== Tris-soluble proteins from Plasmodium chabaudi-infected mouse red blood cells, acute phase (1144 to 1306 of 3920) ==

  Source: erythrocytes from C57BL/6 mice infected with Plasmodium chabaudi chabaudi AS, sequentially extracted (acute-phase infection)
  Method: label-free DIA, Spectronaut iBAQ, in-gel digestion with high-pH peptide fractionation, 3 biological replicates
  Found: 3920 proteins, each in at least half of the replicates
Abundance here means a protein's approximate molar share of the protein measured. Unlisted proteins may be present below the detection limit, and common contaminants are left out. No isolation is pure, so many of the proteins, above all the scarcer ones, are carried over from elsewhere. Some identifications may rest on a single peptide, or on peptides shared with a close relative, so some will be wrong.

gene	protein name	matched species	amount (ppm)	detected in	annotated in
Cand1	Cullin-associated NEDD8-dissociated protein 1	Mus musculus	50	3/3	cytoplasm and nucleus
Plpbp	Pyridoxal phosphate homeostasis protein	Mus musculus	49	3/3	
Atp2b4	Plasma membrane calcium-transporting ATPase 4	Mus musculus	49	3/3	membrane and cell projection
Pip4k2a	Phosphatidylinositol 5-phosphate 4-kinase type-2 alpha	Mus musculus	49	3/3	cell membrane and nucleus
Capn2	Calpain-2 catalytic subunit	Mus musculus	49	3/3	cytoplasm and cell membrane
Sphk1	Sphingosine kinase 1	Mus musculus	49	3/3	cytoplasm and endosome membrane
PCHAS_1232100	ubiquitin carboxyl-terminal hydrolase 2, putative	Plasmodium chabaudi	49	3/3	
Msra	Mitochondrial peptide methionine sulfoxide reductase	Mus musculus	49	3/3	mitochondrion and cytoplasm
PCHAS_1146300	fam-a protein	Plasmodium chabaudi	48	3/3	
Slc25a51	Mitochondrial nicotinamide adenine dinucleotide transporter SLC25A51	Mus musculus	48	3/3	mitochondrion
PCHAS_0727500	histone acetyltransferase, putative	Plasmodium chabaudi	48	3/3	
Gp6	Platelet glycoprotein VI	Mus musculus	48	3/3	cell membrane
Psmd8	26S proteasome non-ATPase regulatory subunit 8	Mus musculus	48	3/3	
Cmtm6	CKLF-like MARVEL transmembrane domain-containing protein 6	Mus musculus	48	3/3	cell membrane and early endosome membrane
Hnrnpf	Heterogeneous nuclear ribonucleoprotein F	Mus musculus	48	3/3	nucleus and nucleoplasm
PCHAS_1347600	ribose-phosphate pyrophosphokinase, putative	Plasmodium chabaudi	48	3/3	
Qars1	Glutamine--tRNA ligase	Mus musculus	48	3/3	cytoplasm and cytosol
Get3	ATPase GET3	Mus musculus	47	3/3	cytoplasm and endoplasmic reticulum
Mrps27	Small ribosomal subunit protein mS27	Mus musculus	47	3/3	cytoplasm and mitochondrion
Epn1	Epsin-1	Mus musculus	47	3/3	cytoplasm and cell membrane
PCHAS_0917100	conserved protein, unknown function	Plasmodium chabaudi	47	3/3	
Aldh1a1	Aldehyde dehydrogenase 1A1	Mus musculus	47	3/3	cytoplasm and cytosol
Mrpl13	Large ribosomal subunit protein uL13m	Mus musculus	47	3/3	mitochondrion
Gmppb	Mannose-1-phosphate guanylyltransferase catalytic subunit beta	Mus musculus	47	3/3	cytoplasm
PCHAS_1012400	histone-binding protein RBBP7, putative	Plasmodium chabaudi	47	3/3	
Tmed4	Transmembrane emp24 domain-containing protein 4	Mus musculus	47	3/3	endoplasmic reticulum
PCHAS_0523100	pre-mRNA-splicing helicase BRR2, putative	Plasmodium chabaudi	47	3/3	
Ap2s1	AP-2 complex subunit sigma	Mus musculus	47	3/3	cell membrane and membrane
Fxr1	RNA-binding protein FXR1	Mus musculus	46	3/3	cytoplasm and cytoplasmic ribonucleoprotein granule
PCHAS_0517600	bromodomain protein 1, putative	Plasmodium chabaudi	46	3/3	
Tfam	Transcription factor A, mitochondrial	Mus musculus	46	3/3	mitochondrion and nucleus
PCHAS_1343400	conserved protein, unknown function	Plasmodium chabaudi	46	3/3	
PCHAS_1353100	Voldacs domain-containing protein, putative	Plasmodium chabaudi	46	3/3	
PCHAS_1423700	GTP-binding translation elongation factor, putative	Plasmodium chabaudi	46	3/3	
Wdr77	Methylosome protein WDR77	Mus musculus	46	3/3	nucleus and cytoplasm
Anxa1	Annexin A1	Mus musculus	46	3/3	nucleus and cytoplasm
PCHAS_1448700	asparagine-rich protein, putative	Plasmodium chabaudi	45	3/3	
PCHAS_0612500	eukaryotic translation initiation factor eIF2A, putative	Plasmodium chabaudi	45	3/3	
Lars1	Leucine--tRNA ligase, cytoplasmic	Mus musculus	45	3/3	cytoplasm
Eif3j1/Eif3j2	Eukaryotic translation initiation factor 3 subunit J-A	Mus musculus	45	2/3	cytoplasm
Mrpl4	Large ribosomal subunit protein uL4m	Mus musculus	45	3/3	mitochondrion
Fmr1	Fragile X messenger ribonucleoprotein 1	Mus musculus	45	3/3	cytoplasm and cytoplasmic ribonucleoprotein granule
Mrpl39	Large ribosomal subunit protein mL39	Mus musculus	45	3/3	mitochondrion
Plaat3	Phospholipase A and acyltransferase 3	Mus musculus	45	3/3	cell membrane and cytoplasm
Fam177a1	Protein FAM177A1	Mus musculus	45	3/3	
Acsl5	Long-chain-fatty-acid--CoA ligase 5	Mus musculus	44	3/3	mitochondrion and endoplasmic reticulum
Bax	Apoptosis regulator BAX	Mus musculus	44	3/3	mitochondrion and cytoplasm
Tbrg4	FAST kinase domain-containing protein 4	Mus musculus	44	3/3	mitochondrion
PCHAS_1411800	AP-1 complex subunit mu-1, putative	Plasmodium chabaudi	44	3/3	
Ruvbl2	RuvB-like 2	Mus musculus	44	3/3	nucleus and nucleoplasm
PCHAS_0501400	DNA polymerase delta catalytic subunit, putative	Plasmodium chabaudi	44	3/3	
PCHAS_1111400	glutathione synthetase, putative	Plasmodium chabaudi	44	3/3	
PCHAS_0804400	conserved Plasmodium protein, unknown function	Plasmodium chabaudi	44	3/3	
Ide	Insulin-degrading enzyme	Mus musculus	44	3/3	cytoplasm and cytosol
Xpo7	Exportin-7	Mus musculus	44	3/3	cytoplasm and nucleus
Tubb6	Tubulin beta-6 chain	Mus musculus	44	2/3	cytoplasm and cytoskeleton
Sntb1	Beta-1-syntrophin	Mus musculus	44	3/3	cell membrane and sarcolemma
Glrx3	Glutaredoxin-3	Mus musculus	44	3/3	cytoplasm and cytosol
PCHAS_0709700	conserved Plasmodium protein, unknown function	Plasmodium chabaudi	43	2/3	
Ptpn11	Tyrosine-protein phosphatase non-receptor type 11	Mus musculus	43	3/3	cytoplasm
Adsl	Adenylosuccinate lyase	Mus musculus	43	3/3	
PCHAS_1212300	conserved Plasmodium protein, unknown function	Plasmodium chabaudi	43	3/3	
Itpa	Inosine triphosphate pyrophosphatase	Mus musculus	43	3/3	cytoplasm
G3bp2	Ras GTPase-activating protein-binding protein 2	Mus musculus	43	3/3	cytoplasm and stress granule
Ddost	Dolichyl-diphosphooligosaccharide--protein glycosyltransferase 48 kDa subunit	Mus musculus	43	3/3	endoplasmic reticulum
Nars2	Asparaginyl-tRNA synthetase	Mus musculus	43	3/3	mitochondrion
PCHAS_0607200	conserved Plasmodium protein, unknown function	Plasmodium chabaudi	43	3/3	
PCHAS_1420900	dihydrolipoyllysine-residue succinyltransferase component of 2-oxoglutarate dehydrogenase complex, putative	Plasmodium chabaudi	43	3/3	
Cbr4	3-oxoacyl-[acyl-carrier-protein] reductase	Mus musculus	43	3/3	mitochondrion
Carhsp1	Calcium-regulated heat stable protein 1	Mus musculus	42	3/3	cytoplasm and p-body
Atp2b1	Plasma membrane calcium-transporting ATPase 1	Mus musculus	42	3/3	cell membrane and basolateral cell membrane
Creld2	Protein disulfide isomerase Creld2	Mus musculus	42	3/3	endoplasmic reticulum
Susd2	Sushi domain-containing protein 2	Mus musculus	42	3/3	cell membrane
Chmp6	Charged multivesicular body protein 6	Mus musculus	42	3/3	endomembrane system and endosome membrane
Dnm2	Dynamin-2	Mus musculus	42	3/3	cytoplasm and cytoskeleton
PCHAS_1340700	dihydroorotase, putative	Plasmodium chabaudi	42	3/3	
Psmd4	26S proteasome non-ATPase regulatory subunit 4	Mus musculus	42	3/3	
Cndp2	Cytosolic non-specific dipeptidase	Mus musculus	42	3/3	cytoplasm
Nap1l1	Nucleosome assembly protein 1-like 1	Mus musculus	42	3/3	nucleus and cytoplasm
Auh	Methylglutaconyl-CoA hydratase, mitochondrial	Mus musculus	42	3/3	mitochondrion
Eif3d	Eukaryotic translation initiation factor 3 subunit D	Mus musculus	42	3/3	cytoplasm
PCHAS_0916500	tRNA nucleotidyltransferase, putative	Plasmodium chabaudi	42	3/3	
PCHAS_1033300	ER membrane protein complex subunit 2, putative	Plasmodium chabaudi	42	3/3	
Pafah1b1	Platelet-activating factor acetylhydrolase IB subunit beta	Mus musculus	42	3/3	cytoplasm and cytoskeleton
PCHAS_0904700	polyadenylate-binding protein-interacting protein 1, putative	Plasmodium chabaudi	42	3/3	
Supv3l1	ATP-dependent RNA helicase SUPV3L1, mitochondrial	Mus musculus	41	3/3	nucleus and mitochondrion
Tmcc2	Transmembrane and coiled-coil domains protein 2	Mus musculus	41	3/3	endoplasmic reticulum
Rbpms2	RNA-binding protein with multiple splicing 2	Mus musculus	41	2/3	cytoplasm and nucleus
Rtcb	RNA-splicing ligase RtcB homolog	Mus musculus	41	3/3	nucleus and cytoplasm
Pdia2	Protein disulfide-isomerase A2	Mus musculus	41	3/3	endoplasmic reticulum
PCHAS_0320500	fam-a protein	Plasmodium chabaudi	41	3/3	
Mrpl17	Large ribosomal subunit protein bL17m	Mus musculus	41	3/3	mitochondrion
Vars1	Valine--tRNA ligase	Mus musculus	41	3/3	
Lgalsl	Galectin-related protein	Mus musculus	41	3/3	
PCHAS_0917600	exported protein 1, putative	Plasmodium chabaudi	41	3/3	
Sh3glb1	Endophilin-B1	Mus musculus	41	3/3	cytoplasm and Golgi
Gcn1	Stalled ribosome sensor GCN1	Mus musculus	41	3/3	cytoplasm
PCHAS_0621700	pre-mRNA-splicing factor CWC15, putative	Plasmodium chabaudi	41	3/3	
PCHAS_0830000	guanylate kinase, putative	Plasmodium chabaudi	41	3/3	
Psmc2	26S proteasome regulatory subunit 7	Mus musculus	41	3/3	cytoplasm
PCHAS_1339200	diacylglycerol kinase, putative	Plasmodium chabaudi	41	3/3	
PCHAS_1306800	leucine carboxyl methyltransferase, putative	Plasmodium chabaudi	40	3/3	
Celf1	CUGBP Elav-like family member 1	Mus musculus	40	3/3	nucleus and cytoplasm
Ppp1r9b	Neurabin-2	Mus musculus	40	3/3	cytoplasm and cytoskeleton
Stxbp3	Syntaxin-binding protein 3	Mus musculus	40	3/3	cytoplasm and cytosol
Pdcd6ip	Programmed cell death 6-interacting protein	Mus musculus	40	3/3	cytoplasm and cytosol
PCHAS_0721400	zinc finger protein, putative	Plasmodium chabaudi	40	3/3	
Rpn1	Dolichyl-diphosphooligosaccharide--protein glycosyltransferase subunit 1	Mus musculus	40	3/3	endoplasmic reticulum
Psmd2	26S proteasome non-ATPase regulatory subunit 2	Mus musculus	40	3/3	
PCHAS_1351900	SAM-dependent RNA methyltransferase, putative	Plasmodium chabaudi	40	3/3	
Ero1a	ERO1-like protein alpha	Mus musculus	40	3/3	endoplasmic reticulum and Golgi
PCHAS_0405700	FAD-dependent glycerol-3-phosphate dehydrogenase, putative	Plasmodium chabaudi	40	3/3	
Cd44	CD44 antigen	Mus musculus	40	3/3	cell membrane and cell projection
Ap2b1	AP-2 complex subunit beta	Mus musculus	40	3/3	cell membrane and membrane
PCHAS_1113100	ras-related protein Rab-1A, putative	Plasmodium chabaudi	40	3/3	
Sfxn1	Sideroflexin-1	Mus musculus	40	3/3	mitochondrion
Hint2	Adenosine 5'-monophosphoramidase HINT2	Mus musculus	40	3/3	mitochondrion
Ehbp1l1	EH domain-binding protein 1-like protein 1	Mus musculus	39	3/3	endosome and recycling endosome
Nme3	Nucleoside diphosphate kinase 3	Mus musculus	39	3/3	mitochondrion and cytoplasm
Ppp1r7	Protein phosphatase 1 regulatory subunit 7	Mus musculus	39	3/3	nucleus
Stoml2	Stomatin-like protein 2, mitochondrial	Mus musculus	39	3/3	cell membrane and mitochondrion
Elane	Neutrophil elastase	Mus musculus	39	2/3	
Eif2a	Eukaryotic translation initiation factor 2A	Mus musculus	39	3/3	
Ehd1	EH domain-containing protein 1	Mus musculus	39	3/3	recycling endosome membrane and early endosome membrane
Kif2a	Kinesin-like protein KIF2A	Mus musculus	39	3/3	cytoplasm and cytoskeleton
Akr1b1	Aldo-keto reductase family 1 member B1	Mus musculus	39	3/3	cytoplasm
Hspa4l	Heat shock 70 kDa protein 4L	Mus musculus	39	3/3	cytoplasm and nucleus
Q8VE95	UPF0598 protein C8orf82 homolog	Mus musculus	39	3/3	
Eif2s2	Eukaryotic translation initiation factor 2 subunit 2	Mus musculus	39	3/3	cytoplasm and cytosol
PCHAS_0615200	conserved Plasmodium protein, unknown function	Plasmodium chabaudi	38	3/3	
Frmd8	FERM domain-containing protein 8	Mus musculus	38	3/3	cytoplasm and cytosol
PCHAS_0807300	DNA-directed RNA polymerase II subunit RPB1, putative	Plasmodium chabaudi	38	3/3	
PCHAS_1142500	U1 small nuclear ribonucleoprotein 70 kDa homolog, putative	Plasmodium chabaudi	38	3/3	
Rpl35a	Large ribosomal subunit protein eL33	Mus musculus	38	3/3	cytoplasm
Cd226	CD226 antigen	Mus musculus	38	3/3	cell membrane
PCHAS_0822200	ubiquitin-conjugating enzyme E2, putative	Plasmodium chabaudi	38	2/3	
Efl1	Elongation factor-like GTPase 1	Mus musculus	38	2/3	
Mcat	Malonyl-CoA-acyl carrier protein transacylase, mitochondrial	Mus musculus	38	3/3	mitochondrion
PCHAS_1443900	DNA helicase 60, putative	Plasmodium chabaudi	38	3/3	
PCHAS_1121500	nuclear polyadenylated RNA-binding protein NAB2, putative	Plasmodium chabaudi	38	3/3	
Bnip3l	BCL2/adenovirus E1B 19 kDa protein-interacting protein 3-like	Mus musculus	38	3/3	nucleus and endoplasmic reticulum
Ssr4	Translocon-associated protein subunit delta	Mus musculus	38	3/3	endoplasmic reticulum
Sec11a	Signal peptidase complex catalytic subunit SEC11A	Mus musculus	38	3/3	endoplasmic reticulum
Eps15	Epidermal growth factor receptor substrate 15	Mus musculus	38	3/3	cytoplasm and cell membrane
PCHAS_1411600	alternative splicing regulator, putative	Plasmodium chabaudi	38	3/3	
PCHAS_1145000	conserved protein, unknown function	Plasmodium chabaudi	38	3/3	
Cr1l	Complement component receptor 1-like protein	Mus musculus	38	3/3	membrane
Pcbp2	Poly(rC)-binding protein 2	Mus musculus	38	3/3	nucleus and cytoplasm
Eif4b	Eukaryotic translation initiation factor 4B	Mus musculus	38	3/3	
H1-1	Histone H1.1	Mus musculus	38	3/3	nucleus and chromosome
Mvp	Major vault protein	Mus musculus	38	3/3	cytoplasm and nucleus
Pdcd6	Programmed cell death protein 6	Mus musculus	38	3/3	endoplasmic reticulum and cytoplasmic vesicle
P10404	MLV-related proviral Env polyprotein	Mus musculus	37	3/3	virion membrane and cell membrane
Mrpl58	Large ribosomal subunit protein mL62	Mus musculus	37	3/3	mitochondrion
Scamp3	Secretory carrier-associated membrane protein 3	Mus musculus	37	3/3	membrane
PCHAS_1104500	actin-like protein, putative	Plasmodium chabaudi	37	3/3	
Psmd14	26S proteasome non-ATPase regulatory subunit 14	Mus musculus	37	3/3	
Plscr3	Phospholipid scramblase 3	Mus musculus	37	3/3	mitochondrion and nucleus
Cpne2	Copine-2	Mus musculus	37	3/3	cytoplasm and nucleus
PCHAS_1023800	myosin-specific chaperone UNC, putative	Plasmodium chabaudi	37	3/3	
Twf2	Twinfilin-2	Mus musculus	37	3/3	cytoplasm and cytoskeleton
Mtnd1	NADH-ubiquinone oxidoreductase chain 1	Mus musculus	37	3/3	mitochondrion
PCHAS_1107000	nuclear protein localization protein 4, putative	Plasmodium chabaudi	37	3/3	